## Protein abundance in the mouse AML12 hepatocyte cell line [1-452 of 4073]

AML12 is an immortalized mouse hepatocyte line, grown here in serum-containing medium supplemented with insulin, transferrin, selenium and dexamethasone. The cells were studied under several conditions: fatty acid loading with palmitate and oleate, spermidine co-treatment, and siRNA knockdown of Dohh or Eif5a. Spermidine is the substrate for deoxyhypusine synthase, and DOHH completes the hypusine modification of the translation factor EIF5A. This list combines all of these conditions to describe the line's overall protein content.

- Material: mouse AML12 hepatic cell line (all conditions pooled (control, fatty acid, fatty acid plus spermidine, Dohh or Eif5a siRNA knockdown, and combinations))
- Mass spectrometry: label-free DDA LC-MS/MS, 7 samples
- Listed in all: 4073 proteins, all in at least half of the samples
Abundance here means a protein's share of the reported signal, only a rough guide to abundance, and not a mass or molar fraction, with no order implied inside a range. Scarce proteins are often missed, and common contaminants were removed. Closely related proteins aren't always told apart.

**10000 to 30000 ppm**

| gene | name |
| --- | --- |
| Ahnak | AHNAK nucleoprotein (desmoyokin) |
| Anxa2 | Annexin |
| Gapdh | Glyceraldehyde-3-phosphate dehydrogenase |
| H4c1 | Histone H4 |
| Krt18 | Keratin, type I cytoskeletal 18 |
| Krt8 | Keratin, type II cytoskeletal 8 |
| Myh9 | Myosin-9 |

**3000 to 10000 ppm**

| gene | protein |
| --- | --- |
| Actb | Actin, beta |
| Actn4 | Non-muscle alpha-actinin 4 |
| Anxa3 | Annexin A3 |
| Anxa4 | Annexin A4 |
| Anxa5 | Annexin A5 |
| Atp5f1a | ATP synthase F(1) complex subunit alpha, mitochondrial |
| Atp5f1b | ATP synthase F(1) complex catalytic subunit beta, mitochondrial |
| Dync1h1 | Cytoplasmic dynein 1 heavy chain 1 |
| Eef1a1 | Elongation factor 1-alpha |
| Eef1g | Elongation factor 1-gamma |
| Eef2 | Elongation factor 2 |
| EG433182 | 2-phospho-D-glycerate hydro-lyase |
| Flnb | Filamin-B |
| H2ac11 | Histone H2A type 1-G |
| H2bc14 | Histone H2B type 1-M |
| Hnrnpa2b1 | Heterogeneous nuclear ribonucleoproteins A2/B1 |
| Hnrnpu | Heterogeneous nuclear ribonucleoprotein U |
| Hsp90ab1 | Heat shock protein 84b |
| Hspa5 | Endoplasmic reticulum chaperone BiP |
| Hspa8 | Heat shock cognate 71 kDa protein |
| Hspd1 | 60 kDa heat shock protein, mitochondrial |
| Krt19 | Keratin, type I cytoskeletal 19 |
| Lgals1 | Galectin-1 |
| Lmna | Prelamin-A/C |
| Mdh2 | Malate dehydrogenase, mitochondrial |
| mKIAA0034 | MKIAA0034 protein |
| Myof | Myof protein |
| Ncl | Nucleolin |
| P4hb | Protein disulfide-isomerase |
| Pdia3 | Protein disulfide-isomerase A3 |
| Pfn1 | Profilin |
| Pgam1 | Phosphoglycerate mutase |
| Pgk1 | Phosphoglycerate kinase 1 |
| Pkm | Pyruvate kinase PKM |
| Plec | Plectin |
| Ppia | Peptidyl-prolyl cis-trans isomerase |
| Prdx1 | Peroxiredoxin-1 |
| Tagln2 | Transgelin-2 |
| Tkt | Transketolase |
| Tpi1 | Triosephosphate isomerase |
| Uba1 | Ubiquitin-activating enzyme E1 |
| Ywhaz | 14-3-3 protein zeta/delta |

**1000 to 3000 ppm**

| gene | name |
| --- | --- |
| Aco2 | Aconitate hydratase, mitochondrial |
| Actr3 | Actin-like protein 3 |
| Ahcy | Adenosylhomocysteinase |
| Aldh1a1 | Aldehyde dehydrogenase 1A1 |
| Aldh2 | Aldehyde dehydrogenase, mitochondrial |
| Aldoa | Fructose-bisphosphate aldolase |
| Arhgdia | Rho GDP-dissociation inhibitor 1 |
| Arpc2 | Actin-related protein 2/3 complex subunit 2 |
| Atic | Bifunctional purine biosynthesis protein ATIC |
| Basp1 | Brain acid soluble protein 1 |
| Calr | Calreticulin |
| Canx | Uncharacterized protein |
| Cat | Catalase |
| Cct2 | CCT-beta |
| Cct3 | T-complex protein 1 subunit gamma |
| Cct4 | T-complex protein 1 subunit delta |
| Cct5 | T-complex protein 1 subunit epsilon |
| Cct7 | T-complex protein 1 subunit eta |
| Cct8 | CCT-theta |
| Cfl1 | Cofilin-1 |
| Clic1 | Chloride intracellular channel protein |
| Cs | Citrate synthase, mitochondrial |
| Ctnna1 | Catenin (Cadherin associated protein), alpha 1 |
| Dars | Aspartate--tRNA ligase, cytoplasmic |
| Ddb1 | DNA damage-binding protein 1 |
| Ddx3x | RNA helicase |
| Ddx5 | DEAD box protein 5 |
| Dhx9 | RNA helicase |
| Dstn | Destrin |
| Eef1b | Elongation factor 1-beta |
| Eftud2 | 116 kDa U5 small nuclear ribonucleoprotein component |
| Eif3a | Eukaryotic translation initiation factor 3 subunit A |
| Eif4a1 | Eukaryotic initiation factor 4A-I |
| Eprs | Glutamyl-tRNA synthetase |
| Esd | S-formylglutathione hydrolase |
| Ezr | FERM domain-containing protein |
| Fasn | Fatty acid synthase |
| Fbl | rRNA 2'-O-methyltransferase fibrillarin |
| Fkbp4 | Peptidyl-prolyl cis-trans isomerase FKBP4 |
| Flna | Filamin, alpha |
| Flnc | Filamin-C |
| Gars1 | Glycine--tRNA ligase |
| Gdi2 | Rab GDP dissociation inhibitor beta |
| Glo1 | Lactoylglutathione lyase |
| Glud1 | Glutamate dehydrogenase 1, mitochondrial |
| Gm20390 | Nucleoside diphosphate kinase |
| Got2 | Aspartate aminotransferase, mitochondrial |
| Gsr | Glutathione reductase, mitochondrial |
| Gsto1 | Glutathione S-transferase omega-1 |
| Gstp1 | Glutathione S-transferase P 1 |
| Hmgb1 | High mobility group protein 1 |
| Hnrnpa1 | Helix-destabilizing protein |
| Hnrnpab | S1 protein D2 |
| Hnrnpf | Heterogeneous nuclear ribonucleoprotein F |
| Hnrnpl | Heterogeneous nuclear ribonucleoprotein L |
| Hnrnpm | Uncharacterized protein |
| Hsp90aa1 | Heat shock protein HSP 90-alpha |
| Hsp90b1 | Endoplasmin |
| Hspa4 | Heat shock 70 kDa protein 4 |
| Hspa9 | Stress-70 protein, mitochondrial |
| Hspe1 | 10 kDa heat shock protein, mitochondrial |
| Idh2 | Isocitrate dehydrogenase [NADP], mitochondrial |
| Iqgap1 | Ras GTPase-activating-like protein IQGAP1 |
| Kpnb1 | Importin subunit beta-1 |
| Lasp1 | LIM and SH3 domain protein 1 |
| Lmnb1 | Lamin-B1 |
| Matr3 | MKIAA0723 protein |
| Mcm4 | DNA replication licensing factor MCM4 |
| Mdh1 | Malate dehydrogenase |
| Me1 | Malic enzyme |
| Msn | Moesin |
| Mybbp1a | Myb-binding protein 1A |
| Myl6 | Myl6 protein |
| Npm1 | Nucleophosmin |
| Numa1 | Nuclear mitotic apparatus protein 1 |
| Pabpc1 | Polyadenylate-binding protein 1 |
| Pcbp1 | Poly(rC)-binding protein 1 |
| Pdia4 | Protein disulfide-isomerase A4 |
| Pebp1 | Uncharacterized protein |
| Phb1 | Prohibitin 1 |
| Phgdh | D-3-phosphoglycerate dehydrogenase |
| Prdx2 | Peroxiredoxin-2 |
| Prdx5 | Peroxiredoxin-5, mitochondrial |
| Prpf8 | Pre-mRNA-processing-splicing factor 8 |
| Psap | Uncharacterized protein |
| Psat1 | Phosphoserine aminotransferase |
| Ptbp1 | Polypyrimidine tract-binding protein 1 |
| Rack1 | Small ribosomal subunit protein RACK1 |
| Ran | GTP-binding nuclear protein Ran |
| Rbm3 | RNA-binding protein 3 |
| Rnh1 | Ribonuclease inhibitor |
| RP23-436K3.4-001 | Ribosomal protein 10 |
| Rpl12 | 60S ribosomal protein L12 |
| Rpl18 | Large ribosomal subunit protein eL18 |
| Rpl3 | Large ribosomal subunit protein uL3 |
| Rpl4 | Large ribosomal subunit protein uL4 |
| Rpl6 | Large ribosomal subunit protein eL6 |
| Rpl7 | Large ribosomal subunit protein uL30 |
| Rpl7a | 60S ribosomal protein L7a |
| Rpl8 | Large ribosomal subunit protein uL2 |
| Rplp2 | Large ribosomal subunit protein P2 |
| Rpn1 | Dolichyl-diphosphooligosaccharide--protein glycosyltransferase subunit 1 |
| Rps12 | 40S ribosomal protein S12 |
| Rps13 | 40S ribosomal protein S13 |
| Rps2 | Small ribosomal subunit protein uS5 |
| Rps20 | 40S ribosomal protein S20 |
| Rps3 | 40S ribosomal protein S3 |
| Rps3a | Small ribosomal subunit protein eS1 |
| Rps4x | Small ribosomal subunit protein eS4 |
| Rps5 | Small ribosomal subunit protein uS7 |
| Rps7 | 40S ribosomal protein S7 |
| Rps8 | Small ribosomal subunit protein eS8 |
| Rpsa | Laminin receptor |
| S100a6 | Protein S100-A6 |
| Serpinb6a | Serpinb6a protein |
| Serpinh1 | Serpin H1 |
| Set | SET translocation |
| Sfpq | Splicing factor, proline- and glutamine-rich |
| Slc25a3 | Uncharacterized protein |
| Slc25a5 | Uncharacterized protein |
| Snd1 | Staphylococcal nuclease domain-containing protein |
| Sptbn1 | Spectrin beta chain, non-erythrocytic 1 |
| Stip1 | Uncharacterized protein |
| Taldo1 | Transaldolase |
| Tcp1 | T-complex protein 1 subunit alpha |
| Tgm2 | Protein-glutamine gamma-glutamyltransferase 2 |
| Tln1 | Talin-1 |
| Tpm4 | Tropomyosin alpha-4 chain |
| Tpt1 | Translationally-controlled tumor protein |
| Trim28 | Tripartite motif-containing 28 |
| Tufm | Elongation factor Tu, mitochondrial |
| Txn | Thioredoxin |
| Ugdh | UDP-glucose 6-dehydrogenase |
| Uqcrq | Cytochrome b-c1 complex subunit 8 |
| Vcl | Vinculin |
| Vcp | Transitional endoplasmic reticulum ATPase |
| Vdac1 | Non-selective voltage-gated ion channel VDAC1 |
| Vdac2 | Non-selective voltage-gated ion channel VDAC2 |
| Vil1 | Villin-1 |
| Wdr1 | WD repeat-containing protein 1 |
| Ywhae | 14-3-3 protein epsilon |
| Ywhaq | 14-3-3 protein theta |

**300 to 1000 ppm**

| gene | protein |
| --- | --- |
| Aars | Alanine--tRNA ligase |
| Acadl | Long-chain specific acyl-CoA dehydrogenase, mitochondrial |
| Acadvl | Very long-chain specific acyl-CoA dehydrogenase, mitochondrial |
| Acly | ATP-citrate synthase |
| Acot7 | Cytosolic acyl coenzyme A thioester hydrolase |
| Acsl4 | Long-chain-fatty-acid--CoA ligase 4 |
| Actr2 | Uncharacterized protein |
| Adh5 | Alcohol dehydrogenase class-3 |
| Adk | Adenosine kinase |
| Ak3 | GTP:AMP phosphotransferase AK3, mitochondrial |
| Akr1a1 | Aldo_ket_red domain-containing protein |
| Akr1b3 | Aldo-keto reductase family 1, member B3 (Aldose reductase) |
| Aldh9a1 | Aldedh domain-containing protein |
| Anp32a | Acidic leucine-rich nuclear phosphoprotein 32 family member A |
| Anxa13 | Annexin A13 |
| Ap2a2 | MKIAA0899 protein |
| Ap2m1 | AP-2 complex subunit mu |
| Apex1 | DNA repair nuclease/redox regulator APEX1 |
| Arf2 | ADP-ribosylation factor 2 |
| Arpc1b | Actin-related protein 2/3 complex subunit |
| Arpc4 | Actin-related protein 2/3 complex subunit 4 |
| Atox1 | Copper transport protein ATOX1 |
| Atp1a1 | Sodium/potassium-transporting ATPase subunit alpha-1 |
| Atp2a2 | Sarcoplasmic/endoplasmic reticulum calcium ATPase 2 |
| Atp5c1 | ATP synthase subunit gamma |
| Atp5pd | ATP synthase peripheral stalk subunit d, mitochondrial |
| Atp6v1a | V-type proton ATPase catalytic subunit A |
| C1qbp | Complement component 1 Q subcomponent-binding protein, mitochondrial |
| Cand1 | Cullin-associated NEDD8-dissociated protein 1 |
| Cap1 | Adenylyl cyclase-associated protein 1 |
| Capn1 | Calcium-activated neutral proteinase 1 |
| Capn2 | Calpain-2 catalytic subunit |
| Capzb | F-actin-capping protein subunit beta |
| Cbx3 | Chromobox homolog 3 (Drosophila HP1 gamma) |
| Cct6a | Chaperonin containing Tcp1, subunit 6a (Zeta) |
| Cd2ap | CD2-associated protein |
| Cdc42 | Cell division control protein 42 homolog |
| Cnpy2 | Protein canopy homolog 2 |
| Copa | Coatomer subunit alpha |
| Copb1 | Coatomer subunit beta |
| Copb2 | Coatomer subunit beta' |
| Coro1b | Coronin-1B |
| COX2 | Cytochrome c oxidase subunit 2 |
| Cox4i1 | Cytochrome c oxidase subunit 4 isoform 1, mitochondrial |
| Csrp1 | Cysteine and glycine-rich protein 1 |
| Cstb | Cystatin-B |
| Ctnnb1 | Catenin beta-1 |
| Ctsb | Cathepsin B |
| Ctsd | Peptidase A1 domain-containing protein |
| Cttn | Src substrate cortactin |
| Cyb5a | Cytochrome b5 |
| Cyb5r3 | NADH-cytochrome b5 reductase 3 |
| Cycs | Cytochrome c, somatic |
| Dbi | Acyl-CoA-binding protein |
| Ddah1 | N(G),N(G)-dimethylarginine dimethylaminohydrolase 1 |
| Ddx17 | RNA helicase |
| Ddx21 | Nucleolar RNA helicase 2 |
| Ddx39b | RNA helicase |
| Dhx15 | RNA helicase |
| Dpp3 | Dipeptidyl peptidase 3 |
| Dpysl2 | Dihydropyrimidinase-related protein 2 |
| Echs1 | Enoyl-CoA hydratase, mitochondrial |
| Ehd1 | EH domain-containing protein 1 |
| Eif2s3x | Protein-synthesizing GTPase |
| Eif3b | Eukaryotic translation initiation factor 3 subunit B |
| Eif3c | Eukaryotic translation initiation factor 3 subunit C |
| Eif3e | Eukaryotic translation initiation factor 3 subunit E |
| Eif3i | Eukaryotic translation initiation factor 3 subunit I |
| Eif3l | Eukaryotic translation initiation factor 3 subunit L |
| Eif4b | RRM domain-containing protein |
| Eif5a | Eukaryotic translation initiation factor 5A-1 |
| Elavl1 | ELAV-like protein 1 |
| Ephx1 | Epoxide hydrolase 1 |
| Etfa | Electron transfer flavoprotein subunit alpha, mitochondrial |
| Etfb | Electron transfer flavoprotein subunit beta |
| Fabp5 | Fatty acid binding protein 5, epidermal |
| Fh | Fumarate hydratase, mitochondrial |
| G3bp1 | MKIAA4115 protein |
| Gart | Trifunctional purine biosynthetic protein adenosine-3 |
| Gclc | Glutamate--cysteine ligase catalytic subunit |
| Glod4 | Glyoxalase domain-containing protein 4 |
| Gm45713 | 60S ribosomal protein L13a |
| Gmps | Glutamine amidotransferase |
| Got1 | Aspartate aminotransferase, cytoplasmic |
| Gpd2 | Glycerol-3-phosphate dehydrogenase, mitochondrial |
| Gpi | Glucose-6-phosphate isomerase |
| Gsdmd | GasderminD-1 |
| Gsn | Gelsolin |
| Gsta4 | Glutathione S-transferase A4 |
| Gstm1 | Glutathione S-transferase Mu 1 |
| H1-3 | Histone H1.3 |
| H2az1 | Histone H2A.Z |
| Hadha | Trifunctional enzyme subunit alpha, mitochondrial |
| Hadhb | Trifunctional enzyme subunit beta, mitochondrial |
| Hdgf | Hepatoma-derived growth factor |
| Hdlbp | Uncharacterized protein |
| Hint1 | Adenosine 5'-monophosphoramidase HINT1 |
| Hmgb2 | High mobility group protein B2 |
| Hnrnpa3 | Heterogeneous nuclear ribonucleoprotein A3 |
| Hnrnpc | RRM domain-containing protein |
| Hnrnpd | Heterogeneous nuclear ribonucleoprotein D0 |
| Hnrnpul2 | Heterogeneous nuclear ribonucleoprotein U-like protein 2 |
| Hprt1 | Hypoxanthine-guanine phosphoribosyltransferase |
| Hyou1 | Hypoxia up-regulated protein 1 |
| Iars1 | Isoleucine--tRNA ligase, cytoplasmic |
| Ide | Insulin degrading enzyme |
| Idh1 | Isocitrate dehydrogenase |
| Idh3a | Isocitrate dehydrogenase |
| Impdh2 | Inosine-5'-monophosphate dehydrogenase |
| Ipo5 | Importin-5 |
| Ipo7 | Importin-7 |
| Irf2bp1 | Interferon regulatory factor 2-binding protein 1 |
| Itgb1 | Integrin beta-1 |
| Khsrp | Far upstream element-binding protein 2 |
| Krt20 | Keratin, type I cytoskeletal 20 |
| Lars | Leucyl-tRNA synthetase |
| Lgals3 | Galectin-3 |
| Lonp1 | Lon protease homolog, mitochondrial |
| Lpp | Lipoma-preferred partner homolog |
| Lrpprc | Leucine-rich PPR motif-containing protein, mitochondrial |
| Lrrc59 | Leucine-rich repeat-containing protein 59 |
| Maoa | Amine oxidase |
| Marcks | Myristoylated alanine-rich C-kinase substrate |
| Mcm2 | DNA replication licensing factor MCM2 |
| Mcm3 | DNA helicase |
| Mcm6 | DNA replication licensing factor MCM6 |
| Mcm7 | DNA replication licensing factor MCM7 |
| Mif | Macrophage migration inhibitory factor |
| Mthfd1 | C-1-tetrahydrofolate synthase, cytoplasmic |
| Mvp | Major vault protein |
| Myo18a | Unconventional myosin-XVIIIa |
| Myo1c | Unconventional myosin-Ic |
| Myo6 | Unconventional myosin-6 |
| Naca | Nascent polypeptide-associated complex subunit alpha, muscle-specific form |
| Nars1 | Asparagine--tRNA ligase, cytoplasmic |
| Nedd4 | E3 ubiquitin-protein ligase NEDD4 |
| Nnt | NAD(P) transhydrogenase, mitochondrial |
| Nop56 | Nucleolar protein 56 |
| Nop58 | Nucleolar protein 58 |
| Npepps | Puromycin-sensitive aminopeptidase |
| Oat | Ornithine--oxo-acid aminotransferase |
| Otub1 | Ubiquitin thioesterase OTUB1 |
| Pa2g4 | Peptidase_M24 domain-containing protein |
| Park7 | Parkinson disease protein 7 homolog |
| Pcna | Proliferating cell nuclear antigen |
| Pdcd6ip | Pdcd6ip protein |
| Pdha1 | Pyruvate dehydrogenase E1 component subunit alpha |
| Pea15 | Astrocytic phosphoprotein PEA-15 |
| Pgd | 6-phosphogluconate dehydrogenase, decarboxylating |
| Phb2 | Prohibitin-2 |
| Ppa1 | Inorganic diphosphatase |
| Ppib | Peptidyl-prolyl cis-trans isomerase B |
| Ppid | Peptidyl-prolyl cis-trans isomerase D |
| Ppl | Periplakin |
| Ppp2r1a | Serine/threonine-protein phosphatase 2A 65 kDa regulatory subunit A alpha isoform |
| Prdx3 | Thioredoxin-dependent peroxide reductase, mitochondrial |
| Prkcsh | Glucosidase 2 subunit beta |
| Prmt1 | Protein arginine N-methyltransferase 1 |
| Prpf19 | Pre-mRNA-processing factor 19 |
| Psma1 | Proteasome subunit alpha type |
| Psma5 | Proteasome subunit alpha type |
| Psma6 | Proteasome subunit alpha type-6 |
| Psma7 | Proteasome subunit alpha type |
| Psmc2 | 26S proteasome AAA-ATPase subunit RPT1 |
| Psmc3 | AAA domain-containing protein |
| Psmc4 | 26S proteasome regulatory subunit 6B |
| Psmd1 | 26S proteasome non-ATPase regulatory subunit 1 |
| Psmd11 | Proteasome (Prosome, macropain) 26S subunit, non-ATPase, 11 |
| Psmd13 | 26S proteasome non-ATPase regulatory subunit 13 |
| Psmd2 | 26S proteasome non-ATPase regulatory subunit 2 |
| Psmd3 | 26S proteasome non-ATPase regulatory subunit 3 |
| Psme1 | Proteasome activator complex subunit 1 |
| Ptges3 | CS domain-containing protein |
| Q3UKW2 | EF-hand domain-containing protein |
| Qars1 | Glutamine--tRNA ligase |
| Rab11b | RAS oncogene family protein |
| Rab7 | Ras-related protein Rab-7a |
| Rac1 | Ras-related C3 botulinum toxin substrate 1 |
| Rars1 | Arginine--tRNA ligase, cytoplasmic |
| Rbp1 | Retinol-binding protein 1 |
| Rida | 2-iminobutanoate/2-iminopropanoate deaminase |
| Rpl10a | Ribosomal protein |
| Rpl11 | Large ribosomal subunit protein uL5 |
| Rpl15 | Ribosomal protein L15 |
| Rpl17 | 60S ribosomal protein L17 |
| Rpl18a | 60S ribosomal protein L18a |
| Rpl21 | 60S ribosomal protein L21 |
| Rpl23a | Large ribosomal subunit protein uL23 |
| Rpl24 | TRASH domain-containing protein |
| Rpl26 | Ribosomal protein L26 |
| Rpl27 | Large ribosomal subunit protein eL27 |
| Rpl30 | Large ribosomal subunit protein eL30 |
| Rpl31 | 60S ribosomal protein L31 |
| Rpl32 | Large ribosomal subunit protein eL32 |
| Rpl35 | Large ribosomal subunit protein uL29 |
| Rpl36 | 60S ribosomal protein L36 |
| Rpl9-ps6 | 60S ribosomal protein L9 |
| Rplp1 | Ribosomal protein, large, P1 |
| Rps10 | Small ribosomal subunit protein eS10 |
| Rps11 | 40S ribosomal protein S11 |
| rps14 | Ribosomal protein S14 |
| Rps15a | 40S ribosomal protein S15a |
| Rps16 | Rps16 protein |
| Rps17 | 40S ribosomal protein S17 |
| Rps18-ps5 | 40S ribosomal protein S18 |
| Rps19 | 40S ribosomal protein S19 |
| Rps21 | Small ribosomal subunit protein eS21 |
| Rps23 | 40S ribosomal protein S23 |
| Rps24 | 40S ribosomal protein S24 |
| Rps25 | Small ribosomal subunit protein eS25 |
| Rps6 | 40S ribosomal protein S6 |
| Rps9 | Small ribosomal subunit protein uS4 |
| Ruvbl1 | RuvB-like helicase |
| Ruvbl2 | RuvB-like 2 |
| S100a10 | Calpactin I light chain |
| S100a11 | Protein S100-A11 |
| Sars | Seryl-tRNA synthetase |
| Sdha | Succinate dehydrogenase [ubiquinone] flavoprotein subunit, mitochondrial |
| Sec31a | Protein transport protein Sec31A |
| Septin2 | Septin-2 |
| Sf3a1 | Splicing factor 3A subunit 1 |
| Sf3b1 | Splicing factor 3B subunit 1 |
| Sf3b3 | Splicing factor 3b, subunit 3 |
| Shmt2 | Serine hydroxymethyltransferase, mitochondrial |
| Slc25a24 | Mitochondrial adenyl nucleotide antiporter SLC25A24 |
| Slc25a4 | ADP/ATP translocase 1 |
| Smarca5 | SWI/SNF-related matrix-associated actin-dependent regulator of chromatin subfamily A member 5 |
| Snrnp200 | U5 small nuclear ribonucleoprotein 200 kDa helicase |
| Snrpd2 | Small nuclear ribonucleoprotein Sm D2 |
| Snrpn | Small nuclear ribonucleoprotein-associated protein N |
| Snu13 | NHP2-like protein 1 |
| Sod1 | Superoxide dismutase [Cu-Zn] |
| Spr | Sepiapterin reductase |
| Srrt | Serrate RNA effector molecule homolog |
| Srsf1 | Serine/arginine-rich splicing factor 1 |
| Srsf2 | Serine/arginine-rich splicing factor 2 |
| Ssb | Lupus La protein homolog |
| St13 | TPR_REGION domain-containing protein |
| Suclg1 | Succinate--CoA ligase [ADP/GDP-forming] subunit alpha, mitochondrial |
| Suclg2 | Succinate--CoA ligase [GDP-forming] subunit beta, mitochondrial |
| Syncrip | Heterogeneous nuclear ribonucleoprotein Q |
| Tardbp | TAR DNA-binding protein 43 |
| Tes | Testin |
| Tjp2 | Tight junction protein 2 |
| Top2b | DNA topoisomerase 2-beta |
| Tpr | Nucleoprotein TPR |
| Trap1 | HATPase_c domain-containing protein |
| Tuba4a | Tubulin alpha chain |
| Tubb5 | Tubulin beta-5 chain |
| U2af2 | Splicing factor U2AF 65 kDa subunit |
| Uap1l1 | Uncharacterized protein |
| Usp5 | Ubiquitin carboxyl-terminal hydrolase |
| Usp9x | Ubiquitin carboxyl-terminal hydrolase 9X |
| Vars | Valyl-tRNA synthetase |
| Vat1 | PKS_ER domain-containing protein |
| Vdac3 | Voltage-dependent anion-selective channel protein 3 |
| Vps35 | Vacuolar protein sorting-associated protein 35 |
| Xpo1 | Exportin-1 |
| Ywhab | 14-3-3 protein beta/alpha |
| Ywhag | 14-3-3 protein gamma subtype |
| Ywhah | 14-3-3 protein eta |

The simple-epithelial keratins 8, 18 and 19 rank among the most abundant proteins, alongside glycolytic enzymes such as GAPDH, enolase, pyruvate kinase and phosphoglycerate kinase, several annexins and cytoskeletal proteins such as AHNAK, non-muscle myosin-9 and plectin. This fits a cultured epithelial line more closely than whole liver tissue. Values are each protein's share of the total measured intensity, not absolute amounts. Because the values average fatty-acid-loaded, spermidine-treated and knockdown cells, they are not a pure baseline for untreated AML12 cells.